## Protein abundance in planktonic Desulfuromonas acetexigens grown on fumarate (1 to 220 of 2646)

Desulfuromonas acetexigens (also listed as Trichloromonas acetexigens) is an anaerobic Gram-negative bacterium from freshwater sediment. It oxidizes acetate for carbon and energy and can pass electrons to sulfur, fumarate, malate or an electrode. These free-swimming cells were grown with fumarate as the electron acceptor, so they rely on fumarate respiration rather than extracellular electron transfer.

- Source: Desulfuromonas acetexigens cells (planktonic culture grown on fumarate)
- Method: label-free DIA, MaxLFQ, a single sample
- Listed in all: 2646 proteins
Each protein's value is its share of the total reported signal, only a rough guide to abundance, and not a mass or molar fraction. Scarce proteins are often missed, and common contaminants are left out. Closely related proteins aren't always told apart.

1. FL622_10385 (Rhodanese domain-containing protein)	4.2%
2. FL622_13265 (Uncharacterized protein)	3.3%
3. FL622_13275 (Fumarate reductase/succinate dehydrogenase flavoprotein subunit)	2.6%
4. FL622_09885 (Outer membrane beta-barrel domain-containing protein)	2.5%
5. FL622_13145 (HU family DNA-binding protein)	2.2%
6. atpA (ATP synthase subunit alpha)	2.2%
7. mdh (Malate dehydrogenase)	2.2%
8. FL622_06540 (Porin)	1.8%
9. FL622_13270 (succinate dehydrogenase)	1.8%
10. FL622_14855 (DNA-binding protein)	1.8%
11. tuf (Elongation factor Tu)	1.6%
12. FL622_10390 (Porin)	1.4%
13. groL (Chaperonin GroEL)	1.4%
14. nuoD (NADH-quinone oxidoreductase subunit D)	1.3%
15. FL622_10115 (citrate synthase (unknown stereospecificity))	1.1%
16. FL622_13630 (DegQ family serine endoprotease)	1.1%
17. atpD (ATP synthase subunit beta)	0.93%
18. nuoC (NADH-quinone oxidoreductase subunit C)	0.8%
19. FL622_08915 (C4-dicarboxylate transporter)	0.78%
20. FL622_13280 (Succinate dehydrogenase cytochrome b subunit)	0.68%
21. nuoG (NADH-quinone oxidoreductase subunit NuoG)	0.67%
22. FL622_11955 (Acetyl-CoA hydrolase)	0.63%
23. nuoI (NADH-quinone oxidoreductase subunit I)	0.61%
24. hppA (Putative K(+)-stimulated pyrophosphate-energized sodium pump)	0.6%
25. rpsI (30S ribosomal protein S9)	0.6%
26. rplI (50S ribosomal protein L9)	0.59%
27. rpoA (DNA-directed RNA polymerase subunit alpha)	0.59%
28. rpsJ (30S ribosomal protein S10)	0.59%
29. nuoB (NADH-quinone oxidoreductase subunit B)	0.58%
30. rplN (50S ribosomal protein L14)	0.57%
31. FL622_03385 (OmpA family protein)	0.55%
32. FL622_07430 (Nickel-dependent hydrogenase large subunit)	0.55%
33. feoB (Ferrous iron transport protein B)	0.53%
34. rpsG (30S ribosomal protein S7)	0.49%
35. rplU (50S ribosomal protein L21)	0.48%
36. FL622_09045 (NADH-quinone oxidoreductase subunit M)	0.48%
37. rplY (50S ribosomal protein L25)	0.48%
38. FL622_00700 (30S ribosomal protein S1)	0.48%
39. raiA (Ribosome hibernation promoting factor)	0.47%
40. acnB (Aconitate hydratase B)	0.46%
41. rpsE (30S ribosomal protein S5)	0.45%
42. rpsB (30S ribosomal protein S2)	0.43%
43. rplD (50S ribosomal protein L4)	0.43%
44. FL622_13385 (2-oxoacid:acceptor oxidoreductase subunit alpha)	0.41%
45. rplE (50S ribosomal protein L5)	0.4%
46. FL622_13395 (2-oxoacid:ferredoxin oxidoreductase subunit gamma)	0.39%
47. FL622_10395 (DUF5666 domain-containing protein)	0.39%
48. rpsO (30S ribosomal protein S15)	0.37%
49. nuoL (NADH-quinone oxidoreductase subunit L)	0.37%
50. rplA (50S ribosomal protein L1)	0.36%
51. nuoH (NADH-quinone oxidoreductase subunit H)	0.35%
52. pal (Peptidoglycan-associated lipoprotein)	0.35%
53. nuoF (NADH-quinone oxidoreductase subunit NuoF)	0.35%
54. rpsC (30S ribosomal protein S3)	0.34%
55. pnp (Polyribonucleotide nucleotidyltransferase)	0.34%
56. FL622_03625 (Molybdopterin-dependent oxidoreductase)	0.34%
57. FL622_03620 (Dihydropyrimidine dehydrogenase subunit A)	0.33%
58. pilQ (Type IV pilus secretin PilQ)	0.33%
59. rpsP (30S ribosomal protein S16)	0.33%
60. rplB (50S ribosomal protein L2)	0.31%
61. atpH (ATP synthase subunit delta)	0.31%
62. FL622_11405 (Uncharacterized protein)	0.3%
63. rpsD (30S ribosomal protein S4)	0.3%
64. FL622_01790 (Cytochrome c3 family protein)	0.29%
65. FL622_13390 (2-oxoacid:ferredoxin oxidoreductase subunit beta)	0.29%
66. rplC (50S ribosomal protein L3)	0.29%
67. rpsH (30S ribosomal protein S8)	0.29%
68. rpsS (30S ribosomal protein S19)	0.27%
69. yajC (Sec translocon accessory complex subunit YajC)	0.27%
70. FL622_13885 (Tetratricopeptide repeat protein)	0.27%
71. ilvC (Ketol-acid reductoisomerase (NADP(+)))	0.27%
72. rplF (50S ribosomal protein L6)	0.26%
73. rpsL (30S ribosomal protein S12)	0.26%
74. atpG (ATP synthase gamma chain)	0.25%
75. FL622_12235 (MucR family transcriptional regulator)	0.25%
76. ftsH (ATP-dependent zinc metalloprotease FtsH)	0.24%
77. rplS (50S ribosomal protein L19)	0.24%
78. nifJ (Pyruvate:ferredoxin (Flavodoxin) oxidoreductase)	0.24%
79. atpC (ATP synthase epsilon chain)	0.24%
80. rpoC (DNA-directed RNA polymerase subunit beta')	0.23%
81. rplO (50S ribosomal protein L15)	0.22%
82. rpsM (30S ribosomal protein S13)	0.22%
83. aroF (3-deoxy-7-phosphoheptulonate synthase)	0.22%
84. FL622_00940 (Efflux RND transporter periplasmic adaptor subunit)	0.21%
85. FL622_11695 (Peptidyl-prolyl cis-trans isomerase)	0.21%
86. FL622_14290 (Glutamate dehydrogenase)	0.21%
87. rpsK (30S ribosomal protein S11)	0.21%
88. FL622_01275 (Integration host factor subunit alpha)	0.2%
89. FL622_00370 (SPFH/Band 7/PHB domain protein)	0.2%
90. FL622_13370 (Isocitrate dehydrogenase)	0.19%
91. rpoB (DNA-directed RNA polymerase subunit beta)	0.19%
92. FL622_10445 (HAMP domain-containing protein)	0.19%
93. FL622_14885 (DUF3365 domain-containing protein)	0.19%
94. rplV (50S ribosomal protein L22)	0.18%
95. rpsQ (30S ribosomal protein S17)	0.18%
96. FL622_09060 (NADH-quinone oxidoreductase subunit J)	0.18%
97. hemL (Glutamate-1-semialdehyde 2,1-aminomutase)	0.18%
98. FL622_12740 (OFA family MFS transporter)	0.18%
99. FL622_04340 (Aspartokinase)	0.17%
100. dnaK (Chaperone protein DnaK)	0.16%
101. rpmA (50S ribosomal protein L27)	0.16%
102. rplT (50S ribosomal protein L20)	0.16%
103. argG (Argininosuccinate synthase)	0.16%
104. adeC (AdeC/AdeK/OprM family multidrug efflux complex outer membrane factor)	0.16%
105. rplJ (50S ribosomal protein L10)	0.16%
106. FL622_00415 (Fumarate hydratase class I)	0.16%
107. rplR (50S ribosomal protein L18)	0.16%
108. FL622_16855 (2-hydroxyacyl-CoA dehydratase)	0.16%
109. FL622_15530 (Pyruvate, phosphate dikinase)	0.16%
110. rpsT (30S ribosomal protein S20)	0.15%
111. FL622_00635 (Tetratricopeptide repeat protein)	0.15%
112. rplK (50S ribosomal protein L11)	0.15%
113. rpmH (50S ribosomal protein L34)	0.14%
114. rpoZ (DNA-directed RNA polymerase subunit omega)	0.14%
115. hybA (Hydrogenase 2 operon protein HybA)	0.14%
116. FL622_01570 (Integration host factor subunit beta)	0.14%
117. ybgF (Cell division coordinator CpoB)	0.14%
118. rny (Ribonuclease Y)	0.14%
119. rplQ (50S ribosomal protein L17)	0.14%
120. yidC (Membrane protein insertase YidC)	0.13%
121. leuA (2-isopropylmalate synthase)	0.13%
122. ilvN (Acetolactate synthase small subunit)	0.13%
123. glnA (Glutamine synthetase)	0.13%
124. FL622_14905 (Methyl-accepting chemotaxis protein)	0.12%
125. nusA (Transcription termination/antitermination protein NusA)	0.12%
126. secD (Protein translocase subunit SecD)	0.12%
127. FL622_11185 (Cytochrome C)	0.12%
128. rplM (50S ribosomal protein L13)	0.12%
129. guaB (Inosine-5'-monophosphate dehydrogenase)	0.12%
130. FL622_04160 (OmcA/MtrC family decaheme c-type cytochrome)	0.12%
131. rplX (50S ribosomal protein L24)	0.12%
132. leuB (3-isopropylmalate dehydrogenase)	0.11%
133. secF (Protein-export membrane protein SecF)	0.11%
134. psd (Phosphatidylserine decarboxylase proenzyme)	0.11%
135. FL622_01690 (Aminotransferase class I/II-fold pyridoxal phosphate-dependent enzyme)	0.11%
136. FL622_07730 (HAMP domain-containing protein)	0.11%
137. rplP (50S ribosomal protein L16)	0.11%
138. FL622_00285 (Prepilin-type N-terminal cleavage/methylation domain-containing protein)	0.11%
139. tsf (Elongation factor Ts)	0.11%
140. FL622_11960 (Acetyl-CoA hydrolase)	0.11%
141. FL622_03880 (Lipoprotein)	0.11%
142. prs (Ribose-phosphate pyrophosphokinase)	0.11%
143. FL622_00340 (DUF2760 domain-containing protein)	0.11%
144. FL622_11870 (PpiC domain-containing protein)	0.11%
145. nuoE (NADH-quinone oxidoreductase subunit NuoE)	0.11%
146. rpsR (30S ribosomal protein S18)	0.1%
147. folD (Bifunctional protein FolD)	0.1%
148. FL622_09455 (Enoyl-[acyl-carrier-protein] reductase)	0.1%
149. hfq (RNA-binding protein Hfq)	0.1%
150. FL622_10620 (Porin family protein)	0.099%
151. FL622_08435 (Response regulator transcription factor)	0.099%
152. infB (Translation initiation factor IF-2)	0.098%
153. FL622_06600 (D-3-phosphoglycerate dehydrogenase)	0.097%
154. FL622_12630 (Ferrous iron transport protein A)	0.096%
155. accD (Acetyl-coenzyme A carboxylase carboxyl transferase subunit beta)	0.096%
156. gyrA (DNA gyrase subunit A)	0.095%
157. fusA (Elongation factor G)	0.095%
158. FL622_05795 (Penicillin-binding protein activator LpoB)	0.095%
159. gap (Glyceraldehyde-3-phosphate dehydrogenase)	0.095%
160. FL622_11935 (Exosortase system-associated protein, TIGR04073 family)	0.094%
161. FL622_09545 (Metal-dependent transcriptional regulator)	0.094%
162. ndk (Nucleoside diphosphate kinase)	0.091%
163. pyrC (Dihydroorotase)	0.091%
164. ftsA (Cell division protein FtsA)	0.091%
165. htpG (Chaperone protein HtpG)	0.091%
166. FL622_04915 (PhoH family protein)	0.09%
167. purA (Adenylosuccinate synthetase)	0.09%
168. FL622_07310 (Flagellin)	0.088%
169. mutT (8-oxo-dGTP diphosphatase MutT)	0.088%
170. rplL (50S ribosomal protein L7/L12)	0.087%
171. trpB (Tryptophan synthase beta chain)	0.086%
172. eno (Enolase)	0.085%
173. FL622_00235 (nitrite reductase (cytochrome)	0.085%
174. FL622_02935 (Cytochrome b)	0.084%
175. FL622_11365 (Methylamine utilization protein MauE)	0.084%
176. tpx (Thiol peroxidase)	0.082%
177. ilvB (Acetolactate synthase)	0.08%
178. FL622_06965 (6-bladed beta-propeller)	0.08%
179. gyrB (DNA gyrase subunit B)	0.08%
180. FL622_12835 (Cytochrome c biogenesis protein ResB)	0.079%
181. purC (Phosphoribosylaminoimidazole-succinocarboxamide synthase)	0.079%
182. FL622_06590 (Biotin carboxylase)	0.079%
183. rpmE (50S ribosomal protein L31)	0.078%
184. FL622_15725 (IclR family transcriptional regulator)	0.078%
185. lpxD (UDP-3-O-acylglucosamine N-acyltransferase)	0.077%
186. FL622_00195 (SPOR domain-containing protein)	0.077%
187. accA (Acetyl-coenzyme A carboxylase carboxyl transferase subunit alpha)	0.077%
188. nifS (Cysteine desulfurase IscS)	0.076%
189. rpmC (50S ribosomal protein L29)	0.075%
190. FL622_15555 (NAD(P)-dependent oxidoreductase)	0.075%
191. FL622_13805 (branched-chain-amino-acid transaminase)	0.075%
192. aspS (Aspartate--tRNA(Asp/Asn) ligase)	0.074%
193. FL622_12645 (LbtU family siderophore porin)	0.074%
194. rpsF (30S ribosomal protein S6)	0.074%
195. rpmF (50S ribosomal protein L32)	0.073%
196. FL622_04410 (Nitroreductase)	0.073%
197. FL622_06595 (Acetyl-CoA carboxylase carboxyltransferase subunit)	0.073%
198. purH (Bifunctional purine biosynthesis protein PurH)	0.073%
199. tig (Trigger factor)	0.073%
200. FL622_14890 (Response regulator)	0.072%
201. FL622_04150 (TIGR03016 family PEP-CTERM system-associated outer membrane protein)	0.072%
202. infC (Translation initiation factor IF-3)	0.071%
203. FL622_10215 (YggT family protein)	0.071%
204. FL622_12335 (Class II fructose-1,6-bisphosphate aldolase)	0.071%
205. alaS (Alanine--tRNA ligase)	0.07%
206. FL622_06765 (ABC transporter substrate-binding protein)	0.07%
207. FL622_02810 (DUF4389 domain-containing protein)	0.07%
208. FL622_02940 (Cytochrome C)	0.07%
209. secA (Protein translocase subunit SecA)	0.069%
210. FL622_09340 (DUF3597 domain-containing protein)	0.069%
211. FL622_01075 (Pseudouridine synthase)	0.069%
212. FL622_06935 (Penicillin-binding protein activator LpoB)	0.068%
213. FL622_08515 (DUF4410 domain-containing protein)	0.068%
214. FL622_10035 (BON domain-containing protein)	0.068%
215. FL622_13195 (Universal stress protein)	0.067%
216. FL622_03235 (Cytochrome c biogenesis protein ResB)	0.067%
217. FL622_10925 (HAMP domain-containing protein)	0.067%
218. iorA (Indolepyruvate oxidoreductase subunit IorA)	0.067%
219. FL622_07125 (HAMP domain-containing protein)	0.066%
220. FL622_14010 (Restriction endonuclease)	0.066%

The flavoprotein, a second succinate dehydrogenase subunit and the cytochrome b subunit of the fumarate reductase/succinate dehydrogenase complex rank high, together with a C4-dicarboxylate transporter. This fits cells that import fumarate and reduce it as their terminal electron acceptor. Subunits of NADH-quinone oxidoreductase and ATP synthase are also prominent.